## OSBPL11 – Oxysterol-binding protein in Cavia porcellus [H0V6F3]

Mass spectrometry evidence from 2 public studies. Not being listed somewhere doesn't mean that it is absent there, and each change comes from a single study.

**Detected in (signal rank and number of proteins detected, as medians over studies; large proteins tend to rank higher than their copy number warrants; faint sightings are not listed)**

choroid — no. 3700 of 6700 (1 study)
retina — no. 3900 of 6600 (1 study)

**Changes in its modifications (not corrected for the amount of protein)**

S182 phosphorylation (XP_003477093.1): left ventricle free wall of guinea pig hearts | SB p38 inhibitor treatment vs no inhibitor, both in aortic constriction plus isoproterenol heart failure | 1.4× higher (n=4)